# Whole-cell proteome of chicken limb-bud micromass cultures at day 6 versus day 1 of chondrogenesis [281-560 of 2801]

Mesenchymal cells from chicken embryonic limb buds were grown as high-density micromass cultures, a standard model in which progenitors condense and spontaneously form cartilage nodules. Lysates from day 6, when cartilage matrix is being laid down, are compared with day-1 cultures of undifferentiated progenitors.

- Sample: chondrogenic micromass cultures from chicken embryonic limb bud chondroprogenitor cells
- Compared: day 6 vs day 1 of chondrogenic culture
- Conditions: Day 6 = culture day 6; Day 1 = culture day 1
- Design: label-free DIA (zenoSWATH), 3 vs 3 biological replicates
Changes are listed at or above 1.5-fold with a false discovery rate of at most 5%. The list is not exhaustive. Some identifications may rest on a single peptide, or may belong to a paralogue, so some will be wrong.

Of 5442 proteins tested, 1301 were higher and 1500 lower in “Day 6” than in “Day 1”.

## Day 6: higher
CAMK2B (Calcium/calmodulin-dependent protein kinase): 4.8×, 3/3 agree; PHEX (Uncharacterized protein): 4.8×, 3/3 agree; AKR1D1 (Aldo_ket_red domain-containing protein): 4.8×, 3/3 agree; ARSK (Arylsulfatase K): 4.7×, 3/3 agree; A0A1D5P015 (PR/SET domain 2): 4.7×, 3/3 agree; CHID1 (Glyco_18 domain-containing protein): 4.7×, 3/3 agree; CTSK (Cathepsin K): 4.7×, 3/3 agree; CAPN2 (Calcium-activated neutral proteinase 2): 4.7×, 3/3 agree; GSTA3 (Glutathione transferase): 4.6×, 3/3 agree.
TSPAN6 (Tetraspanin): 4.6×, 3/3 agree; GUSB (Uncharacterized protein): 4.6×, 3/3 agree; A0A1D5P1A5 (Collagen triple helix repeat containing 1): 4.6×, 3/3 agree; FKBP14 (Peptidylprolyl isomerase): 4.5×, 3/3 agree; SLC16A3 (Monocarboxylate transporter 4): 4.5×, 3/3 agree; NAGLU (Uncharacterized protein): 4.5×, 3/3 agree; VDAC1 (Voltage-dependent anion-selective channel protein 1): 4.5×, 3/3 agree; RFLNB (Uncharacterized protein): 4.4×, 3/3 agree; SELENBP1 (Methanethiol oxidase): 4.4×, 3/3 agree.
RCJMB04_28i17 (Lysosomal acid phosphatase): 4.4×, 3/3 agree; NAGA (Alpha-galactosidase): 4.4×, 3/3 agree; HSPA12A (Uncharacterized protein): 4.4×, 3/3 agree; CTSB (Cathepsin B): 4.3×, 3/3 agree; MYO1D (Uncharacterized protein): 4.3×, 3/3 agree; IMPA2 (Inositol-1-monophosphatase): 4.3×, 3/3 agree; PLOD2 (Procollagen-lysine 5-dioxygenase): 4.3×, 3/3 agree; FKBP7 (Peptidylprolyl isomerase): 4.3×, 3/3 agree; LOC107051359 (Uncharacterized protein): 4.3×, 3/3 agree.
MAN2B2 (Alpha-mannosidase): 4.2×, 3/3 agree; FAM210B (DUF1279 domain-containing protein): 4.2×, 3/3 agree; PPT1 (Palmitoyl-protein hydrolase 1): 4.2×, 3/3 agree; PAPSS2 (3'-phosphoadenosine-5'-phosphosulfate synthase): 4.2×, 3/3 agree; NOV (Uncharacterized protein): 4.2×, 3/3 agree; LOC107056877 (AB hydrolase-1 domain-containing protein): 4.2×, 3/3 agree; SFXN3 (Sidoreflexin): 4.2×, 3/3 agree; ASAH1 (Ceramidase): 4.2×, 3/3 agree; CSGALNACT2 (Hexosyltransferase): 4.1×, 3/3 agree.
PXDC1 (PX domain-containing protein): 4.1×, 3/3 agree; NHLRC3 (Uncharacterized protein): 4.1×, 3/3 agree; RCJMB04_6n9 (SERPIN domain-containing protein): 4.1×, 3/3 agree; FKBP10 (Peptidylprolyl isomerase): 4.1×, 3/3 agree; NFATC1 (RHD domain-containing protein): 4×, 3/3 agree; RCJMB04_30e16 (Niban 1/2/3 domain-containing protein): 4×, 3/3 agree; PELO (Protein pelota homolog): 4×, 3/3 agree; ANXA8L1 (Annexin): 4×, 3/3 agree; FNDC3B (Uncharacterized protein): 4×, 3/3 agree.
LOC395611 (Glutathione transferase): 4×, 3/3 agree; COL2A1 (Collagen alpha-1(II) chain): 4×, 3/3 agree; MYO7L2 (Myosin motor domain-containing protein): 4×, 3/3 agree; CTSC (Cathepsin C): 4×, 3/3 agree; P4HA2 (Procollagen-proline 4-dioxygenase): 4×, 3/3 agree; SH2B3 (Uncharacterized protein): 3.9×, 2/2 agree; PPM1H (PPM-type phosphatase domain-containing protein): 3.9×, 3/3 agree; ENPP3 (Uncharacterized protein): 3.9×, 3/3 agree; BCAT1 (Branched-chain-amino-acid aminotransferase): 3.9×, 3/3 agree.
P4HA1 (Procollagen-proline 4-dioxygenase): 3.9×, 3/3 agree; DHDH (GFO_IDH_MocA domain-containing protein): 3.9×, 3/3 agree; CAMK2A (Calcium/calmodulin-dependent protein kinase): 3.9×, 3/3 agree; NQO2 (Flavodoxin_2 domain-containing protein): 3.9×, 3/3 agree; GNS (N-acetylglucosamine-6-sulfatase): 3.9×, 3/3 agree; APOA1BP (NAD(P)H-hydrate epimerase): 3.9×, 3/3 agree; LOC100859645 (Glutathione transferase): 3.9×, 3/3 agree; LOC107050456 (Glycogen [starch] synthase): 3.9×, 3/3 agree; PPIC (PPIase cyclophilin-type domain-containing protein): 3.8×, 3/3 agree.
NMI (Uncharacterized protein): 3.8×, 3/3 agree; NFATC1 (RHD domain-containing protein): 3.8×, 3/3 agree; EML1 (Uncharacterized protein): 3.8×, 3/3 agree; LOC107050492 (Glutathione S-transferase): 3.8×, 3/3 agree; LOC396224 (IF rod domain-containing protein): 3.8×, 3/3 agree; MPST (Uncharacterized protein): 3.8×, 3/3 agree; SNX8 (PX domain-containing protein): 3.8×, 3/3 agree; COL5A1 (Fibrillar collagen NC1 domain-containing protein): 3.8×, 3/3 agree; O73665 (Desmin): 3.8×, 3/3 agree.
MYO1C (Unconventional myosin-Ic): 3.7×, 3/3 agree; LOC100859645 (Glutathione transferase): 3.7×, 3/3 agree; NIT2 (CN hydrolase domain-containing protein): 3.7×, 3/3 agree; A0A1D5P8E9 (Uncharacterized protein): 3.7×, 3/3 agree; APPL1 (Uncharacterized protein): 3.7×, 3/3 agree; SLC44A1 (Uncharacterized protein): 3.7×, 3/3 agree; CAMK2D (Calcium/calmodulin-dependent protein kinase): 3.7×, 3/3 agree; MAN2C1 (Alpha-mannosidase): 3.7×, 3/3 agree; PRKG1 (cGMP-dependent protein kinase): 3.6×, 3/3 agree.
SIL1 (Fes1 domain-containing protein): 3.6×, 3/3 agree; THY1 (Thy-1 antigen): 3.6×, 3/3 agree; GALNS (Chondroitinsulfatase): 3.6×, 3/3 agree; MAOA (Amine oxidase): 3.6×, 3/3 agree; HPCAL1 (Hippocalcin-like protein 1): 3.6×, 3/3 agree; PLBD2 (Phospholipase B-like): 3.6×, 3/3 agree; ARPC1B (Actin-related protein 2/3 complex subunit): 3.6×, 3/3 agree; RCJMB04_14a17 (GM2 ganglioside activator): 3.6×, 3/3 agree; CD151 (Tetraspanin): 3.5×, 3/3 agree.
DPP7 (Uncharacterized protein): 3.5×, 3/3 agree; E1C6J6 (Uncharacterized protein): 3.5×, 3/3 agree; CSRP2 (Cysteine and glycine-rich protein 2): 3.5×, 3/3 agree; CAB39L (Uncharacterized protein): 3.5×, 3/3 agree; SEC61A2 (Plug_translocon domain-containing protein): 3.5×, 3/3 agree; ARSA (Sulfatase domain-containing protein): 3.5×, 3/3 agree; B3GLCT (Uncharacterized protein): 3.5×, 3/3 agree; SCARB2 (Uncharacterized protein): 3.5×, 3/3 agree; PICALM (ENTH domain-containing protein): 3.5×, 3/3 agree.
KYAT3 (Cysteine-S-conjugate beta-lyase 2): 3.5×, 3/3 agree; HYI (AP_endonuc_2 domain-containing protein): 3.5×, 3/3 agree; ACTN1 (Alpha-actinin-4): 3.4×, 3/3 agree; PFKP (ATP-dependent 6-phosphofructokinase): 3.4×, 3/3 agree; EHBP1 (Uncharacterized protein): 3.4×, 3/3 agree; NRBP2 (Protein kinase domain-containing protein): 3.4×, 3/3 agree; HPCA (Uncharacterized protein): 3.4×, 3/3 agree; O93418 (Fibroblast growth factor receptor FREK): 3.4×, 3/3 agree; GNPNAT1 (Glucosamine 6-phosphate N-acetyltransferase): 3.4×, 3/3 agree.
CYTB (Cytochrome b): 3.4×, 3/3 agree; LOC107049269 (Glycine N-acyltransferase-like protein): 3.4×, 3/3 agree; GULP1 (PID domain-containing protein): 3.4×, 3/3 agree.

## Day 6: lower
RPL22L1 (Uncharacterized protein): 6×, 3/3 agree; DDX5 (DEAD box protein 5): 6×, 3/3 agree; GATAD2B (GATA-type domain-containing protein): 6×, 3/3 agree; ATP5B (ATP synthase subunit beta): 5.9×, 3/3 agree; CHCHD4 (CHCH domain-containing protein): 5.9×, 2/2 agree; MKI67 (FHA domain-containing protein): 5.9×, 2/2 agree; NUBP1 (Cytosolic Fe-S cluster assembly factor NUBP1): 5.9×, 3/3 agree; LOC407092 (UBA domain-containing protein): 5.9×, 2/2 agree; ENY2 (Transcription and mRNA export factor ENY2): 5.9×, 3/3 agree; CTTN (SH3 domain-containing protein): 5.8×, 3/3 agree; LUC7L3 (Uncharacterized protein): 5.8×, 3/3 agree; CCDC134 (Uncharacterized protein): 5.8×, 2/2 agree; PLK1 (Serine/threonine-protein kinase PLK): 5.7×, 3/3 agree; MCM4 (DNA helicase): 5.6×, 3/3 agree; IGF2BP1 (Insulin-like growth factor 2 mRNA-binding protein 3): 5.6×, 3/3 agree; NOP16 (Nucleolar protein 16): 5.6×, 3/3 agree; IK (Uncharacterized protein): 5.5×, 3/3 agree; CDH11 (Cadherin-11): 5.5×, 3/3 agree; SNRPC (U1 small nuclear ribonucleoprotein C): 5.5×, 3/3 agree; WNT5A (Protein Wnt): 5.5×, 3/3 agree; RRP15 (RRP15-like protein): 5.5×, 3/3 agree; GIPC1 (PDZ domain-containing protein): 5.5×, 3/3 agree; CLTA (Clathrin light chain): 5.5×, 3/3 agree; O57613 (Paranemin): 5.5×, 3/3 agree; FUBP1 (Uncharacterized protein): 5.4×, 3/3 agree.
MCM3 (DNA helicase): 5.4×, 3/3 agree; Nnf1/PMF1 (Nnf1 protein): 5.4×, 2/2 agree; STX12 (t-SNARE coiled-coil homology domain-containing protein): 5.4×, 2/2 agree; CADM1 (Uncharacterized protein): 5.4×, 2/2 agree; STMN1 (Stathmin): 5.3×, 3/3 agree; GRIPAP1 (Uncharacterized protein): 5.3×, 3/3 agree; UTP14A (Uncharacterized protein): 5.3×, 3/3 agree; VCAN (Versican core protein): 5.2×, 3/3 agree; TANC2 (Uncharacterized protein): 5.2×, 2/2 agree; KIFC1 (Kinesin-like protein): 5.2×, 2/2 agree; SMARCD2 (SWIB domain-containing protein): 5.2×, 3/3 agree; PBK (Protein kinase domain-containing protein): 5.2×, 3/3 agree; MRPL34 (39S ribosomal protein L34, mitochondrial): 5.2×, 3/3 agree; SON (Uncharacterized protein): 5.2×, 3/3 agree; USE1 (USE1-like protein): 5.2×, 2/2 agree; RANGAP1 (RanGAP1_C domain-containing protein): 5.2×, 3/3 agree; IBR (Nrf1_DNA-bind domain-containing protein): 5.1×, 3/3 agree; GPC2 (Uncharacterized protein): 5.1×, 2/2 agree; A0A3Q2UH30 (CAAT box DNA-binding protein subunit B): 5.1×, 3/3 agree; VAMP3 (V-SNARE coiled-coil homology domain-containing protein): 5×, 3/3 agree; MCM2 (DNA replication licensing factor MCM2): 5×, 3/3 agree; RCJMB04_1f15 (Kinesin motor domain-containing protein): 5×, 2/2 agree; IGF2BP1 (IGF-II mRNA-binding protein 1): 5×, 3/3 agree; CHMP2B (Charged multivesicular body protein 2b): 5×, 2/2 agree; GNL3 (Guanine nucleotide-binding protein-like 3): 5×, 3/3 agree.
PCM1 (Pericentriolar material 1 protein): 5×, 3/3 agree; NFYA (Nuclear transcription factor Y subunit): 5×, 2/2 agree; NDUFB4 (Complex I-B15): 4.9×, 3/3 agree; CDV3 (Protein CDV3 homolog): 4.9×, 3/3 agree; CNN1 (Calponin): 4.9×, 3/3 agree; CRKL (Uncharacterized protein): 4.9×, 3/3 agree; THOC7 (THO complex subunit 7 homolog): 4.9×, 3/3 agree; BCL10 (CARD domain-containing protein): 4.9×, 3/3 agree; NDUFAF2 (Uncharacterized protein): 4.8×, 2/2 agree; IGF2BP2 (Uncharacterized protein): 4.8×, 3/3 agree; DCTN2 (Dynactin subunit 2): 4.7×, 3/3 agree; TMA16 (Translation machinery-associated protein 16): 4.7×, 2/2 agree; SMARCA4 (Uncharacterized protein): 4.7×, 3/3 agree; UTP11 (U3 small nucleolar RNA-associated protein 11): 4.7×, 3/3 agree; HSP90AB1 (Heat shock cognate protein HSP 90-beta): 4.7×, 3/3 agree; ODC1 (Ornithine decarboxylase): 4.7×, 2/2 agree; LUZP1 (Uncharacterized protein): 4.7×, 3/3 agree; LOC107051263 (Uncharacterized protein): 4.7×, 3/3 agree; C19orf70 (MICOS complex subunit MIC13): 4.7×, 3/3 agree; HMGCR (3-hydroxy-3-methylglutaryl coenzyme A reductase): 4.7×, 3/3 agree; APOO (MICOS complex subunit): 4.6×, 2/2 agree; MRPL30 (39S ribosomal protein L30, mitochondrial): 4.6×, 3/3 agree; RCJMB04_1i19 (Thymopoietin): 4.6×, 3/3 agree; CTNND1 (Uncharacterized protein): 4.6×, 3/3 agree; CHCHD3 (Uncharacterized protein): 4.6×, 3/3 agree.
RCJMB04_2a19 (WD_REPEATS_REGION domain-containing protein): 4.6×, 3/3 agree; NOL7 (NUC129 domain-containing protein): 4.5×, 3/3 agree; CRMP1B (Collapsin response mediator protein-1B): 4.5×, 2/2 agree; NDUFA7 (Complex I-B14.5a): 4.5×, 3/3 agree; CDK1 (Cyclin-dependent kinase 1): 4.5×, 3/3 agree; MAB21L2 (Truncated MAB21L2): 4.5×, 3/3 agree; brg1 (BRG1 protein): 4.5×, 2/2 agree; POU2F1 (POU domain protein): 4.4×, 3/3 agree; ATPIF1 (Uncharacterized protein): 4.4×, 3/3 agree; SUMO1 (Small ubiquitin-related modifier 1): 4.4×, 3/3 agree; TWISTNB (RPA43_OB domain-containing protein): 4.4×, 3/3 agree; SEC61B (Protein transport protein Sec61 subunit beta): 4.4×, 3/3 agree; KRT18 (IF rod domain-containing protein): 4.3×, 3/3 agree; RCJMB04_20j14 (Serine and arginine rich splicing factor 4): 4.3×, 3/3 agree; TUBB3 (Tubulin beta chain): 4.3×, 3/3 agree; BCAS2 (Pre-mRNA-splicing factor SPF27): 4.3×, 3/3 agree; NOLC1 (LisH domain-containing protein): 4.3×, 3/3 agree; A0A3Q3AJD3 (WH1 domain-containing protein): 4.3×, 3/3 agree; WHSC1 (Uncharacterized protein): 4.2×, 2/2 agree; NCAPD2 (Condensin complex subunit 1): 4.2×, 3/3 agree; RANBP1 (RanBD1 domain-containing protein): 4.2×, 3/3 agree; SLC9A3R1 (Na(+)/H(+) exchange regulatory cofactor NHE-RF): 4.2×, 3/3 agree; SIRT1 (Deacetylase sirtuin-type domain-containing protein): 4.2×, 3/3 agree; MATR3 (Nuclear protein matrin 3): 4.2×, 3/3 agree; LMCD1 (Uncharacterized protein): 4.2×, 3/3 agree.
LOC423693 (RNA helicase): 4.1×, 3/3 agree; BCL11A (Uncharacterized protein): 4.1×, 2/2 agree; RDH10 (NADP-retinol dehydrogenase): 4.1×, 3/3 agree; POLDIP3 (RRM domain-containing protein): 4.1×, 3/3 agree; MRPL17 (39S ribosomal protein L17, mitochondrial): 4.1×, 3/3 agree; STAU1 (Uncharacterized protein): 4.1×, 2/2 agree; H2A-VII (Histone H2A): 4.1×, 3/3 agree; ATF2 (Uncharacterized protein): 4.1×, 2/2 agree; DCTD (CMP/dCMP-type deaminase domain-containing protein): 4.1×, 3/3 agree; C11H19orf12 (C19orf12 homolog): 4.1×, 2/2 agree; NIFK (RRM domain-containing protein): 4×, 3/3 agree.

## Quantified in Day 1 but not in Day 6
RACGAP1 (Uncharacterized protein): 3/3 replicates; LTV1 (Protein LTV1 homolog): 3/3 replicates; NUP42 (Nucleoporin NUP42): 3/3 replicates; FAM107B (Uncharacterized protein): 3/3 replicates; NUDCD2 (CS domain-containing protein): 3/3 replicates; LIMD1 (LIM domain-containing protein 1): 3/3 replicates; WIPF2 (WH2 domain-containing protein): 3/3 replicates; UNG (Uracil-DNA glycosylase): 3/3 replicates; RIF1 (Telomere-associated protein RIF1): 3/3 replicates; P79994 (DNA topoisomerase I): 3/3 replicates; TCF7L1 (HMG box domain-containing protein): 3/3 replicates; RCJMB04_9m19 (WH2 domain-containing protein): 3/3 replicates; FAM168A (Uncharacterized protein): 3/3 replicates; TNFRSF14 (Death domain-containing protein): 3/3 replicates; C1D (Nuclear nucleic acid-binding protein C1D): 3/3 replicates; PPP1R2 (Uncharacterized protein): 3/3 replicates; SLU7 (Pre-mRNA-splicing factor SLU7): 3/3 replicates; SYF2 (Pre-mRNA-splicing factor SYF2): 3/3 replicates.
RNF113B (Zinc finger protein 183): 3/3 replicates; A0A3Q2U164 (Uncharacterized protein): 3/3 replicates; STAM2 (Signal transducing adapter molecule 2): 3/3 replicates; RSRC2 (SMAP domain-containing protein): 3/3 replicates; SLAIN2 (SLAIN motif family member 2 isoform 1): 3/3 replicates; TFAP2A (AP-2 transcription factor): 3/3 replicates; GLTSCR2 (Ribosome biogenesis protein NOP53): 3/3 replicates; PEX5: 3/3 replicates; SOGA1 (DUF4482 domain-containing protein): 3/3 replicates; EZH2 (Histone-lysine N-methyltransferase EZH2): 3/3 replicates; RCJMB04_13f24 (CHCH domain-containing protein): 3/3 replicates; C1H2ORF49 (Ashwin): 3/3 replicates; Dsn1/Q9H410 (Dsn1 protein): 3/3 replicates; LOC424998 (Uncharacterized protein): 3/3 replicates; A0A1D5PT91 (Uncharacterized protein): 3/3 replicates; NOTCH1 (Neurogenic locus notch homolog protein 1): 3/3 replicates; F1P125 (RAN binding protein 9): 3/3 replicates; ZNF609 (C2H2-type domain-containing protein): 3/3 replicates.
OTUD4 (Ubiquitinyl hydrolase 1): 3/3 replicates; LRRC1 (PDZ domain-containing protein): 3/3 replicates; A0A3Q3AYX3 (Purkinje cell protein 4): 3/3 replicates; RCJMB04_10i19 (t-SNARE coiled-coil homology domain-containing protein): 3/3 replicates; Zfp36l1 (Zinc finger protein 36 C3H1 type-like 1 protein): 3/3 replicates; HOXC12 (Homeobox domain-containing protein): 3/3 replicates; PCDH11X (Uncharacterized protein): 3/3 replicates; RILPL1 (Uncharacterized protein): 3/3 replicates; CENPC (Uncharacterized protein): 3/3 replicates; DDA1 (DET1- and DDB1-associated protein 1): 3/3 replicates; KCMF1 (E3 ubiquitin-protein ligase KCMF1): 3/3 replicates; A0A1D5PJY5 (DNA-directed RNA polymerase II subunit GRINL1A): 3/3 replicates; ARID4A (ARID domain-containing protein): 3/3 replicates; PHF20L1 (PHD finger protein 20-like protein 1): 3/3 replicates; FGFR1OP (LisH domain-containing protein): 3/3 replicates; ABI2 (Uncharacterized protein): 3/3 replicates; PATZ1 (Uncharacterized protein): 3/3 replicates; CHCHD6 (Uncharacterized protein): 3/3 replicates.
NDUFAF5 (Methyltransf_11 domain-containing protein): 3/3 replicates; FMC1 (Protein FMC1 homolog): 3/3 replicates; MED8 (Mediator of RNA polymerase II transcription subunit 8): 3/3 replicates; LRRFIP1 (Uncharacterized protein): 3/3 replicates.